Arabidopsis thaliana Thioredoxin family protein (MED24.18) [Q940I2]

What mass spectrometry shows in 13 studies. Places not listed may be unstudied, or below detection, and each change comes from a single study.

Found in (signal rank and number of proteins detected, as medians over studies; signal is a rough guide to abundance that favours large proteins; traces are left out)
leaf: rank 900 of 1800 (4 studies, 440 to 1100)
seed: rank 2600 of 7800 (1 study)
whole plant: rank 3800 of 10000 (1 study)

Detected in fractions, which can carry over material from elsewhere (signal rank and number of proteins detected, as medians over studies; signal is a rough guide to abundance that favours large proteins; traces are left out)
thylakoid, stroma lamellae: rank 95 of 410 (1 study)
leaf, thylakoid membranes: rank 190 of 1100 (3 studies, 180 to 200)
leaf, chloroplasts: rank 250 of 1400 (1 study)
seed, polysomes: rank 1000 of 5300 (1 study)
seed, monosomes: rank 1500 of 6300 (1 study)

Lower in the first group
rosette leaves of hydroponically grown Arabidopsis thaliana Col-0 plants; iron deficiency vs control: 1.8-fold (n=4)
rosette leaves of hydroponically grown Arabidopsis thaliana Col-0 plants; simultaneous copper and iron deficiency vs control: 1.9-fold (n=4)

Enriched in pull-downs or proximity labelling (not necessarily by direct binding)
anti-GFP pull-downs from 3-week-old Arabidopsis thaliana plants; AtMC3-GFP pull-down vs wild-type (no GFP) pull-down, both well-watered: 12-fold (n=4)